Title: Proteins in blood plasma of uninjured adult humans (1 to 193 of 386)

Blood plasma from adults without spinal cord injury was digested whole, without depleting abundant proteins, and measured by label-free data-independent mass spectrometry. These individuals served as the comparison group in a study of how spinal cord injury alters lipoproteins and plasma proteins.

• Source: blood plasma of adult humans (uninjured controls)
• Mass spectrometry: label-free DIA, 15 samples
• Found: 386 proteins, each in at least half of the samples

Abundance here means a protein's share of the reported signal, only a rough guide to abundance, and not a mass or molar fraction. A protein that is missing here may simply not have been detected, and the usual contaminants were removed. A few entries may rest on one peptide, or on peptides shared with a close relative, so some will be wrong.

rank	gene	name	abundance (%)
1	ALB	Albumin	45
2	APOA1	Apolipoprotein A-I	6.5
3	P0DOX5	Immunoglobulin gamma-1 heavy chain	4
4	IGLC2	Immunoglobulin lambda constant 2	3.9
5	HP	Haptoglobin	3.3
6	TF	Serotransferrin	3
7	SERPINA1	Alpha-1-antitrypsin	2.3
8	FGA	Fibrinogen alpha chain	2
9	IGHA1	Immunoglobulin heavy constant alpha 1	2
10	A2M	Alpha-2-macroglobulin	1.3
11	P0DOX7	Immunoglobulin kappa light chain	1.3
12	HPX	Hemopexin	1.3
13	FGG	Fibrinogen gamma chain	1.2
14	FGB	Fibrinogen beta chain	1.1
15	IGHM	Immunoglobulin heavy constant mu	0.89
16	C3	Complement C3	0.77
17	SERPINA3	Alpha-1-antichymotrypsin	0.73
18	IGKV3-7	Probable non-functional immunoglobulin kappa variable 3-7	0.66
19	P0DOX2	Immunoglobulin alpha-2 heavy chain	0.61
20	ORM1	Alpha-1-acid glycoprotein 1	0.56
21	VTN	Vitronectin	0.52
22	SERPINC1	Antithrombin-III	0.44
23	GC	Vitamin D-binding protein	0.41
24	APOA4	Apolipoprotein A-IV	0.4
25	IGKV2-28	Immunoglobulin kappa variable 2-28	0.38
26	P0DOX8	Immunoglobulin lambda-1 light chain	0.36
27	SERPING1	Plasma protease C1 inhibitor	0.36
28	APOC1	Apolipoprotein C-I	0.34
29	ITIH4	Inter-alpha-trypsin inhibitor heavy chain H4	0.34
30	A1BG	Alpha-1B-glycoprotein	0.34
31	IGKV3-20	Immunoglobulin kappa variable 3-20	0.34
32	APOE	Apolipoprotein E	0.32
33	ITIH1	Inter-alpha-trypsin inhibitor heavy chain H1	0.32
34	C4B	Complement C4-B	0.32
35	APOH	Beta-2-glycoprotein 1	0.31
36	IGHG4	Immunoglobulin heavy constant gamma 4	0.31
37	CP	Ceruloplasmin	0.31
38	KNG1	Kininogen-1	0.3
39	TTR	Transthyretin	0.3
40	PLG	Plasminogen	0.27
41	ITIH2	Inter-alpha-trypsin inhibitor heavy chain H2	0.27
42	AMBP	Protein AMBP	0.26
43	CFH	Complement factor H	0.26
44	CFB	Complement factor B	0.25
45	GSN	Gelsolin	0.24
46	ORM2	Alpha-1-acid glycoprotein 2	0.24
47	IGHG3	Immunoglobulin heavy constant gamma 3	0.24
48	SAA4	Serum amyloid A-4 protein	0.22
49	AZGP1	Zinc-alpha-2-glycoprotein	0.19
50	HBA1	Hemoglobin subunit alpha	0.18
51	CD5L	CD5 antigen-like	0.18
52	APOD	Apolipoprotein D	0.18
53	RBP4	Retinol-binding protein 4	0.17
54	IGHV3-74	Immunoglobulin heavy variable 3-74	0.17
55	IGHV1-18	Immunoglobulin heavy variable 1-18	0.17
56	IGLV3-21	Immunoglobulin lambda variable 3-21	0.16
57	HRG	Histidine-rich glycoprotein	0.15
58	IGHG2	Immunoglobulin heavy constant gamma 2	0.15
59	SERPINF2	Alpha-2-antiplasmin	0.15
60	C4BPA	C4b-binding protein alpha chain	0.15
61	F2	Prothrombin	0.14
62	IGHV3-7	Immunoglobulin heavy variable 3-7	0.13
63	IGKV3D-20	Immunoglobulin kappa variable 3D-20	0.13
64	ACTB	Actin, cytoplasmic 1	0.13
65	SERPIND1	Heparin cofactor 2	0.13
66	FN1	Fibronectin	0.13
67	APOC3	Apolipoprotein C-III	0.12
68	HBB	Hemoglobin subunit beta	0.12
69	KLKB1	Plasma kallikrein	0.11
70	AFM	Afamin	0.11
71	C1S	Complement C1s subcomponent	0.11
72	APOM	Apolipoprotein M	0.1
73	IGHV3-72	Immunoglobulin heavy variable 3-72	0.1
74	AGT	Angiotensinogen	0.1
75	IGHV4-28	Immunoglobulin heavy variable 4-28	0.096
76	IGLV4-69	Immunoglobulin lambda variable 4-69	0.094
77	CLU	Clusterin	0.092
78	IGHV5-51	Immunoglobulin heavy variable 5-51	0.089
79	C5	Complement C5	0.086
80	IGLV3-27	Immunoglobulin lambda variable 3-27	0.082
81	APCS	Serum amyloid P-component	0.079
82	C1R	Complement C1r subcomponent	0.07
83	APOA2	Apolipoprotein A-II	0.066
84	C1QC	Complement C1q subcomponent subunit C	0.065
85	C9	Complement component C9	0.064
86	SERPINA6	Corticosteroid-binding globulin	0.063
87	F12	Coagulation factor XII	0.062
88	JCHAIN	Immunoglobulin J chain	0.06
89	IGLV3-10	Immunoglobulin lambda variable 3-10	0.058
90	IGLV8-61	Immunoglobulin lambda variable 8-61	0.057
91	C1QB	Complement C1q subcomponent subunit B	0.056
92	IGHV4-34	Immunoglobulin heavy variable 4-34	0.056
93	APOL1	Apolipoprotein L1	0.056
94	SELENOP	Selenoprotein P	0.054
95	C6	Complement component C6	0.054
96	PGLYRP2	N-acetylmuramoyl-L-alanine amidase	0.054
97	CFI	Complement factor I	0.049
98	C8A	Complement component C8 alpha chain	0.049
99	IGLV2-8	Immunoglobulin lambda variable 2-8	0.048
100	IGLV3-19	Immunoglobulin lambda variable 3-19	0.047
101	FCN3	Ficolin-3	0.043
102	SERPINA4	Kallistatin	0.042
103	ITIH3	Inter-alpha-trypsin inhibitor heavy chain H3	0.042
104	P0DOX3	Immunoglobulin delta heavy chain	0.041
105	C8B	Complement component C8 beta chain	0.041
106	IGLV7-46	Immunoglobulin lambda variable 7-46	0.041
107	LRG1	Leucine-rich alpha-2-glycoprotein	0.039
108	IGHV6-1	Immunoglobulin heavy variable 6-1	0.039
109	PROS1	Vitamin K-dependent protein S	0.038
110	IGLV1-47	Immunoglobulin lambda variable 1-47	0.038
111	IGHV2-26	Immunoglobulin heavy variable 2-26	0.037
112	C7	Complement component C7	0.037
113	HPR	Haptoglobin-related protein	0.036
114	APOC2	Apolipoprotein C-II	0.036
115	AHSG	Alpha-2-HS-glycoprotein	0.036
116	SERPINF1	Pigment epithelium-derived factor	0.035
117	HABP2	Factor VII-activating protease	0.035
118	C8G	Complement component C8 gamma chain	0.035
119	IGHV3-64	Immunoglobulin heavy variable 3-64	0.034
120	CPN2	Carboxypeptidase N subunit 2	0.034
121	C4A	Complement C4-A	0.034
122	IGLV2-23	Immunoglobulin lambda variable 2-23	0.033
123	ATRN	Attractin	0.033
124	C1QA	Complement C1q subcomponent subunit A	0.032
125	LUM	Lumican	0.031
126	F10	Coagulation factor X	0.029
127	FBLN1	Fibulin-1	0.028
128	IGFBP3	Insulin-like growth factor-binding protein 3	0.028
129	IGLV2-11	Immunoglobulin lambda variable 2-11	0.027
130	IGFALS	Insulin-like growth factor-binding protein complex acid labile subunit	0.027
131	SERPINA7	Thyroxine-binding globulin	0.027
132	IGLV5-45	Immunoglobulin lambda variable 5-45	0.026
133	CFHR2	Complement factor H-related protein 2	0.025
134	IGKV3D-15	Immunoglobulin kappa variable 3D-15	0.025
135	CLEC3B	Tetranectin	0.024
136	IGLV3-9	Immunoglobulin lambda variable 3-9	0.024
137	IGKC	Immunoglobulin kappa constant	0.023
138	IGHV1-69	Immunoglobulin heavy variable 1-69	0.022
139	IGKV2D-24	Probable non-functional immunoglobulin kappa variable 2D-24	0.022
140	C4BPB	C4b-binding protein beta chain	0.022
141	C2	Complement C2	0.021
142	IGLV4-60	Immunoglobulin lambda variable 4-60	0.02
143	GPX3	Glutathione peroxidase 3	0.02
144	CFHR1	Complement factor H-related protein 1	0.02
145	CPN1	Carboxypeptidase N catalytic chain	0.019
146	IGHV3-15	Immunoglobulin heavy variable 3-15	0.019
147	IGHV3-49	Immunoglobulin heavy variable 3-49	0.019
148	IGHV3-13	Immunoglobulin heavy variable 3-13	0.019
149	CFP	Properdin	0.018
150	LPA	Apolipoprotein(a)	0.018
151	IGKV1D-33	Immunoglobulin kappa variable 1D-33	0.017
152	SPARCL1	SPARC-like protein 1	0.017
153	IGHV3-35	Probable non-functional immunoglobulin heavy variable 3-35	0.017
154	PF4	Platelet factor 4	0.016
155	PON1	Serum paraoxonase/arylesterase 1	0.016
156	IGKV2-40	Immunoglobulin kappa variable 2-40	0.016
157	ECM1	Extracellular matrix protein 1	0.016
158	LBP	Lipopolysaccharide-binding protein	0.015
159	BCHE	Cholinesterase	0.015
160	IGKV6-21	Immunoglobulin kappa variable 6-21	0.015
161	GPLD1	Phosphatidylinositol-glycan-specific phospholipase D	0.015
162	SHBG	Sex hormone-binding globulin	0.014
163	PPBP	Platelet basic protein	0.013
164	PFN1	Profilin-1	0.013
165	F9	Coagulation factor IX	0.012
166	IGLV5-52	Immunoglobulin lambda variable 5-52	0.012
167	APOC4	Apolipoprotein C-IV	0.011
168	IGHV1-45	Immunoglobulin heavy variable 1-45	0.011
169	IGF2	Insulin-like growth factor 2	0.011
170	CFHR4	Complement factor H-related protein 4	0.011
171	TLN1	Talin-1	0.011
172	F13B	Coagulation factor XIII B chain	0.011
173	SERPINA10	Protein Z-dependent protease inhibitor	0.011
174	CD14	Monocyte differentiation antigen CD14	0.011
175	CPB2	Carboxypeptidase B2	0.011
176	ADIPOQ	Adiponectin	0.011
177	IGHV7-81	Probable non-functional immunoglobulin heavy variable 7-81	0.01
178	IGHV3-9	Immunoglobulin heavy variable 3-9	0.01
179	PRG4	Proteoglycan 4	0.01
180	SERPINA5	Plasma serine protease inhibitor	0.01
181	TPM4	Tropomyosin alpha-4 chain	0.0098
182	IGHV3-38	Probable non-functional immunoglobulin heavy variable 3-38	0.0098
183	MST1	Hepatocyte growth factor-like protein	0.0093
184	IGLV6-57	Immunoglobulin lambda variable 6-57	0.0093
185	CNDP1	Beta-Ala-His dipeptidase	0.0091
186	F11	Coagulation factor XI	0.009
187	FCN2	Ficolin-2	0.009
188	HGFAC	Hepatocyte growth factor activator serine protease	0.009
189	IGKV1-6	Immunoglobulin kappa variable 1-6	0.0089
190	C1RL	Complement C1r subcomponent-like protein	0.0089
191	IGHV2-70D	Immunoglobulin heavy variable 2-70D	0.0088
192	IGKV1-27	Immunoglobulin kappa variable 1-27	0.0087
193	COMP	Cartilage oligomeric matrix protein	0.0086

Albumin heads the list, followed by apolipoprotein A-I, immunoglobulins, haptoglobin, serotransferrin and alpha-1-antitrypsin, which is the usual make-up of undepleted plasma. Because the abundant proteins were not removed, tissue-leakage proteins and signalling proteins are sparsely sampled and sit near the detection limit.